Xenopus tropicalis PDZ and LIM domain 1 (pdlim1) [F6VLA4]

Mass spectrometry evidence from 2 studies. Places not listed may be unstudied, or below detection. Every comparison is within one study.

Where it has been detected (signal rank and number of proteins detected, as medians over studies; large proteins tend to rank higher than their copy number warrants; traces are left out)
* toe tip  #430 of 2300 (1 study)
* back skin  #510 of 2100 (1 study)
* toe tip with claw  #570 of 2100 (1 study)
* embryo  #850 of 1900 (1 study)